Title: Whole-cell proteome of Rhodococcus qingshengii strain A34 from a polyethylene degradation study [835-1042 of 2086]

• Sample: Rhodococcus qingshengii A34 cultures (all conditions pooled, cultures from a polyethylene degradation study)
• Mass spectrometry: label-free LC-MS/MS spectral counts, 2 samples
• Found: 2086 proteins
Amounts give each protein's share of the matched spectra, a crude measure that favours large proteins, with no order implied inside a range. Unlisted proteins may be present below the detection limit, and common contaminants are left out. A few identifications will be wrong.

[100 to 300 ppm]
1661425.20.peg.1041 (Succinate dehydrogenase hydrophobic membrane anchor protein); 1661425.20.peg.1081 (hypothetical protein); 1661425.20.peg.1147 (Thymidylate kinase (EC 2.7.4.9)); 1661425.20.peg.1171 (Transcription regulator [contains diacylglycerol kinase catalytic domain]); 1661425.20.peg.1175 (ParA-like protein); 1661425.20.peg.1185 (Transcriptional regulator, GntR family); 1661425.20.peg.1211 (Lon-like protease with PDZ domain); 1661425.20.peg.1229 (Histidinol-phosphatase [alternative form] (EC 3.1.3.15)); 1661425.20.peg.1356 (hypothetical protein); 1661425.20.peg.1360 (ABC transporter, ATP-binding protein); 1661425.20.peg.1365 (hypothetical protein); 1661425.20.peg.1378 (DNA ligase (NAD(+)) (EC 6.5.1.2)); 1661425.20.peg.1391 (Membrane protein 2, distant similarity to thiosulphate:quinone oxidoreductase DoxD); 1661425.20.peg.1431 (Formamidopyrimidine-DNA glycosylase (EC 3.2.2.23)); 1661425.20.peg.1484 (1-deoxy-D-xylulose 5-phosphate reductoisomerase (EC 1.1.1.267)); 1661425.20.peg.1529 (hypothetical protein).
1661425.20.peg.1531 (hypothetical protein); 1661425.20.peg.1543 (UPF0246 protein YaaA); 1661425.20.peg.1569 (tRNA pseudouridine(55) synthase (EC 5.4.99.25)); 1661425.20.peg.1576 (FIG007959: peptidase, M16 family); 1661425.20.peg.1577 (Alcohol dehydrogenase (EC 1.1.1.1)); 1661425.20.peg.1605 (hypothetical protein); 1661425.20.peg.1624 (2,3-dihydroxybenzoate-AMP ligase (EC 2.7.7.58) of siderophore biosynthesis); 1661425.20.peg.1635 (hypothetical protein); 1661425.20.peg.166 (Uncharacterized protein SCO4765); 1661425.20.peg.1680 (RidA/YER057c/UK114 superfamily, group 1); 1661425.20.peg.1681 (Uncharacterized protein MSMEG_6192); 1661425.20.peg.1693 (Iron(III) dicitrate transport system, periplasmic iron-binding protein FecB (TC 3.A.1.14.1)); 1661425.20.peg.1768 (3-ketoacyl-CoA thiolase [isoleucine degradation] (EC 2.3.1.16)); 1661425.20.peg.1774 (DNA polymerase III subunits gamma and tau (EC 2.7.7.7)); 1661425.20.peg.181 (Acetyl-CoA:Cys-GlcN-Ins acetyltransferase, mycothiol synthase MshD (EC 2.3.1.189)); 1661425.20.peg.1834 (Transcriptional regulator, AcrR family).
1661425.20.peg.1848 (DNA-cytosine methyltransferase (EC 2.1.1.37)); 1661425.20.peg.1916 (Lactate 2-monooxygenase (EC 1.13.12.4)); 1661425.20.peg.1926 (Bifunctional beta-1,5/1,6-galactofuranosyltransferase GlfT2 in cell wall galactan polymerization (EC 2.4.1.288)); 1661425.20.peg.1935 (Glycosyl transferase, family 2); 1661425.20.peg.1965 (Putative decaprenylphosphoryl-5-phosphoribose phosphatase (EC 3.1.3.-)); 1661425.20.peg.1983 (putative ankyrin-like protein.); 1661425.20.peg.1997 (Bacterial non-heme ferritin (EC 1.16.3.2)); 1661425.20.peg.2045 (hypothetical protein); 1661425.20.peg.2053; 1661425.20.peg.2076 (putative PAS/PAC sensor protein); 1661425.20.peg.2143 (FtsI-like cell elongation transpeptidase); 1661425.20.peg.2144 (Serine/threonine-protein kinase PknA (EC 2.7.11.1)); 1661425.20.peg.226 (Uricase (urate oxidase) (EC 1.7.3.3)); 1661425.20.peg.2281 (Glycerol-3-phosphate dehydrogenase (EC 1.1.5.3)); 1661425.20.peg.2282 (hypothetical protein); 1661425.20.peg.2291 (Putative transmembrane protein).
1661425.20.peg.2317 (Phenazine biosynthesis protein PhzF like); 1661425.20.peg.2326; 1661425.20.peg.2330 (UDP-glucose 4-epimerase (EC 5.1.3.2)); 1661425.20.peg.2338 (Uncharacterized protein Rv2708c); 1661425.20.peg.2348 (Polyphosphate glucokinase (EC 2.7.1.63)); 1661425.20.peg.2363 ((Uracil-5)-methyltransferase); 1661425.20.peg.2368 (1-deoxy-D-xylulose 5-phosphate synthase (EC 2.2.1.7)); 1661425.20.peg.2370 (ABC transporter, substrate-binding protein (cluster 8, B12/iron complex)); 1661425.20.peg.2375 (Ribonuclease D (EC 3.1.26.3)); 1661425.20.peg.2400 (Lauroyl/myristoyl acyltransferase involved in lipid A biosynthesis (Lauroyl/myristoyl acyltransferase)); 1661425.20.peg.2425 (ABC transporter, substrate-binding protein (cluster 5, nickel/peptides/opines)); 1661425.20.peg.245 (Organic hydroperoxide resistance protein); 1661425.20.peg.2481 (Replication-associated recombination protein RarA); 1661425.20.peg.2483 (Putative pre-16S rRNA nuclease YqgF); 1661425.20.peg.2512 (Transcriptional regulator, PadR family); 1661425.20.peg.2513 (Putative lipase).
1661425.20.peg.2520 (Riboflavin synthase eubacterial/eukaryotic (EC 2.5.1.9)); 1661425.20.peg.2550 (hypothetical protein); 1661425.20.peg.2554 (Iron-sulfur cluster regulator SufR); 1661425.20.peg.2573 (hypothetical protein PA3071); 1661425.20.peg.2582 (hypothetical protein); 1661425.20.peg.2585 (Protein QmcA (possibly involved in integral membrane quality control)); 1661425.20.peg.2592 (putative periplasmic protein kinase ArgK and related GTPases of G3E family); 1661425.20.peg.2613 (putative thioesterase); 1661425.20.peg.2651 (hypothetical protein); 1661425.20.peg.2673 (Biliverdin reductase, F420H2-dependent (EC 1.3.98.-)); 1661425.20.peg.2675 (DNA polymerase I 5'-3' exonuclease domain); 1661425.20.peg.2692 (tRNA (adenine(58)-N(1))-methyltransferase (EC 2.1.1.220)); 1661425.20.peg.2703 (hypothetical protein); 1661425.20.peg.2771 (ADP-ribose pyrophosphatase (EC 3.6.1.13)); 1661425.20.peg.2875 (3-oxoacyl-[acyl-carrier-protein] synthase, KASIII (EC 2.3.1.180)); 1661425.20.peg.2889 (uncharacterized protein with VanW-like domain).
1661425.20.peg.2896 (Isochorismate synthase (EC 5.4.4.2)); 1661425.20.peg.2934 (hypothetical protein); 1661425.20.peg.2976 (iron(III) dicitrate transport permease); 1661425.20.peg.3061 (hypothetical protein); 1661425.20.peg.3069 (hypothetical protein); 1661425.20.peg.3115; 1661425.20.peg.3173 (Transcriptional regulator, MarR family); 1661425.20.peg.3176 (hypothetical protein); 1661425.20.peg.3272 (Heme-degrading protein MhuD (no EC)); 1661425.20.peg.3412 (O-acetylhomoserine sulfhydrylase (EC 2.5.1.49) @ O-succinylhomoserine sulfhydrylase (EC 2.5.1.48)); 1661425.20.peg.343 (hypothetical protein); 1661425.20.peg.3526 (Acyl-CoA dehydrogenase); 1661425.20.peg.3553 (Succinyl-CoA:3-ketoacid-coenzyme A transferase subunit A (EC 2.8.3.5)); 1661425.20.peg.3554 (Protocatechuate 3,4-dioxygenase beta chain (EC 1.13.11.3)); 1661425.20.peg.3555 (Protocatechuate 3,4-dioxygenase alpha chain (EC 1.13.11.3)); 1661425.20.peg.3559 (Acetyl-CoA acetyltransferase (EC 2.3.1.9)).
1661425.20.peg.363 (hypothetical protein); 1661425.20.peg.3652 (probable F420-dependent enzyme); 1661425.20.peg.3657 (Coenzyme F420-dependent N5,N10-methylene tetrahydromethanopterin reductase and related flavin-dependent oxidoreductases); 1661425.20.peg.3680 (Ligand-binding SRPBCC domain protein family); 1661425.20.peg.369 (Transcriptional regulator, MarR family); 1661425.20.peg.3743 (Formaldehyde dehydrogenase MscR, NAD/mycothiol-dependent (EC 1.2.1.66) / S-nitrosomycothiol reductase MscR); 1661425.20.peg.3751 (hypothetical protein); 1661425.20.peg.3762 (Acyl-CoA dehydrogenase); 1661425.20.peg.380 (Pyridoxamine 5'-phosphate oxidase (EC 1.4.3.5)); 1661425.20.peg.3819 (Phenylacetate-coenzyme A ligase (EC 6.2.1.30)); 1661425.20.peg.3834 (hypothetical protein); 1661425.20.peg.3914 (3-ketoacyl-CoA thiolase (EC 2.3.1.16) @ Acetyl-CoA acetyltransferase (EC 2.3.1.9)); 1661425.20.peg.3961 (3-hydroxybutyryl-CoA dehydrogenase (EC 1.1.1.157)); 1661425.20.peg.3975 (hypothetical protein); 1661425.20.peg.4183 (18 kDa antigen 2); 1661425.20.peg.4197 (Deoxycytidine triphosphate deaminase (EC 3.5.4.30) (dUMP-forming)).
1661425.20.peg.4291 (Putative protease); 1661425.20.peg.437 (oxidoreductase of aldo/keto reductase family, subgroup 1); 1661425.20.peg.4372 (hypothetical protein); 1661425.20.peg.4404 (O-acetylhomoserine sulfhydrylase (EC 2.5.1.49) @ O-succinylhomoserine sulfhydrylase (EC 2.5.1.48)); 1661425.20.peg.4435 (BioD-like N-terminal domain / Phosphate acetyltransferase (EC 2.3.1.8)); 1661425.20.peg.4443 (Thiamin-phosphate pyrophosphorylase (EC 2.5.1.3)); 1661425.20.peg.4492 (Quinolinate phosphoribosyltransferase [decarboxylating] (EC 2.4.2.19)); 1661425.20.peg.4525 (Imidazole glycerol phosphate synthase amidotransferase subunit HisH); 1661425.20.peg.4637 (Anthranilate synthase, aminase component (EC 4.1.3.27)); 1661425.20.peg.4659 (Thioredoxin); 1661425.20.peg.4667 (Glutamine ABC transporter, ATP-binding protein GlnQ); 1661425.20.peg.4672 (Excinuclease ABC subunit B); 1661425.20.peg.4745 (Uncharacterized protein YjgR); 1661425.20.peg.4804 (thioesterase); 1661425.20.peg.4814 (Uncharacterized protein Rv2468c); 1661425.20.peg.4837 (prolyl oligopeptidase family protein [imported], putative).
1661425.20.peg.4876 (RNA 3'-terminal phosphate cyclase (EC 6.5.1.4)); 1661425.20.peg.4989 (hypothetical protein); 1661425.20.peg.5010 (Thioesterase superfamily protein Rv0356c); 1661425.20.peg.5020 (Octaprenyl diphosphate synthase (EC 2.5.1.90)); 1661425.20.peg.5061 (Enoyl-CoA hydratase (EC 4.2.1.17)); 1661425.20.peg.5158 (hypothetical protein); 1661425.20.peg.5362 (hypothetical protein); 1661425.20.peg.5397 (SSU ribosomal protein S18p @ SSU ribosomal protein S18p, zinc-dependent); 1661425.20.peg.5501 (ABC transporter, ATP-binding protein (cluster 3, basic aa/glutamine/opines)); 1661425.20.peg.551 (hypothetical protein); 1661425.20.peg.5567 (Transcriptional regulator, AcrR family); 1661425.20.peg.5596 (Putative hydrolase); 1661425.20.peg.5597 (D-inositol-3-phosphate glycosyltransferase (EC 2.4.1.250)); 1661425.20.peg.5598 (Uncharacterized protein Rv0487/MT0505 clustered with mycothiol biosynthesis gene); 1661425.20.peg.5620 (Phosphoserine phosphatase (EC 3.1.3.3)); 1661425.20.peg.5632 (Repressor CsoR of the copZA operon).
1661425.20.peg.5667 (Transmembrane protein MT2276, clustered with lipoate gene); 1661425.20.peg.568 (Phosphoribosylglycinamide formyltransferase (EC 2.1.2.2)); 1661425.20.peg.5685 (Aliphatic sulfonate monooxygenase family, FMNH2- or F420-dependent); 1661425.20.peg.5709 (Phosphoglycolate phosphatase (EC 3.1.3.18)); 1661425.20.peg.572 (putative secreted protein); 1661425.20.peg.5735 (Sorbitol dehydrogenase (EC 1.1.1.14)); 1661425.20.peg.5747 (DNA primase DnaG); 1661425.20.peg.5797 (Phosphoadenylyl-sulfate reductase [thioredoxin] (EC 1.8.4.8)); 1661425.20.peg.5798 (Sulfate adenylyltransferase subunit 2 (EC 2.7.7.4)); 1661425.20.peg.5808 (Trehalase (EC 3.2.1.28)); 1661425.20.peg.5877 (Similar to citrate lyase beta subunit); 1661425.20.peg.5899 (D-alanyl-D-alanine carboxypeptidase (EC 3.4.16.4)); 1661425.20.peg.5928 (Acyl-CoA dehydrogenase family protein); 1661425.20.peg.5930 (hypothetical protein); 1661425.20.peg.5935 (hypothetical protein); 1661425.20.peg.5949 (Transcriptional regulator, AcrR family).
1661425.20.peg.5952 (Enoyl-CoA hydratase (EC 4.2.1.17)); 1661425.20.peg.599 (Molybdopterin adenylyltransferase (EC 2.7.7.75)); 1661425.20.peg.5994 (L-malyl-CoA/beta-methylmalyl-CoA lyase (EC 4.1.3.-), actinobacterial type); 1661425.20.peg.6022 (Cell division inhibitor SulA); 1661425.20.peg.6033 (CblZ, a non-orthologous displasment for Alpha-ribazole-5'-phosphate phosphatase); 1661425.20.peg.6037 (Adenosine kinase (EC 2.7.1.20)); 1661425.20.peg.6047 (hypothetical protein); 1661425.20.peg.605 (UTP--glucose-1-phosphate uridylyltransferase (EC 2.7.7.9)); 1661425.20.peg.6056 (Long-chain-fatty-acid--CoA ligase (EC 6.2.1.3) @ Long-chain fatty-acid-CoA ligase (EC 6.2.1.3), Mycobacterial subgroup FadD15); 1661425.20.peg.606 (Molybdopterin molybdenumtransferase (EC 2.10.1.1)); 1661425.20.peg.6076 (Acetyltransferase); 1661425.20.peg.6108 (LSU rRNA pseudouridine(1911/1915/1917) synthase (EC 5.4.99.23)); 1661425.20.peg.6124 (IstB domain-containing protein ATP-binding protein); 1661425.20.peg.6156 (RelB/StbD replicon stabilization protein (antitoxin to RelE/StbE)); 1661425.20.peg.6184 (hypothetical protein); 1661425.20.peg.62 (hypothetical protein).
1661425.20.peg.6242 (acyl-CoA dehydrogenase, putative phosphotransferase); 1661425.20.peg.6273 (6,7-dimethyl-8-ribityllumazine synthase paralog); 1661425.20.peg.6286 (Long-chain-fatty-acid--CoA ligase (EC 6.2.1.3) @ Long-chain fatty-acid-CoA ligase (EC 6.2.1.3), Mycobacterial subgroup FadD15); 1661425.20.peg.6298 (MBL-fold metallo-hydrolase superfamily); 1661425.20.peg.631 (Uncharacterized metal-dependent hydrolase YcfH); 1661425.20.peg.6315 (Tellurium resistance protein TerD); 1661425.20.peg.6333 (3-hydroxyacyl-CoA dehydrogenase); 1661425.20.peg.634 (ABC transporter, ATP-binding protein (cluster 3, basic aa/glutamine/opines)); 1661425.20.peg.6357 (Transcriptional regulator, AcrR family); 1661425.20.peg.642 (Cold shock protein of CSP family); 1661425.20.peg.6423 (Transcriptional regulator, MarR family); 1661425.20.peg.6472 (UDP-N-acetylglucosamine 1-carboxyvinyltransferase (EC 2.5.1.7)); 1661425.20.peg.6498 (hypothetical protein); 1661425.20.peg.6544 (hypothetical protein); 1661425.20.peg.6545 (hypothetical protein); 1661425.20.peg.6665 (hypothetical protein).
1661425.20.peg.6830 (Phage DNA invertase); 1661425.20.peg.6836 (hypothetical protein); 1661425.20.peg.6869 (hypothetical protein); 1661425.20.peg.6929 (GDP-L-fucose synthetase (EC 1.1.1.271)); 1661425.20.peg.6996 (Tyrosine-protein kinase (EC 2.7.10.2)); 1661425.20.peg.7093 (hypothetical protein); 1661425.20.peg.7288 (DnaJ-class molecular chaperone CbpA); 1661425.20.peg.7294 (Siderophore biosynthesis non-ribosomal peptide synthetase modules); 1661425.20.peg.771 (Uncharacterized protein Rv1109c); 1661425.20.peg.817 (ABC transporter, substrate-binding protein LpqW); 1661425.20.peg.870 (LSU ribosomal protein L30p (L7e)); 1661425.20.peg.872 (Protein translocase subunit SecY); 1661425.20.peg.874 (Methionine aminopeptidase (EC 3.4.11.18)); 1661425.20.peg.911 (hypothetical protein); 1661425.20.peg.934 (Two-component transcriptional response regulator, LuxR family); 1661425.20.peg.981 (rhodanese-related sulfurtransferase).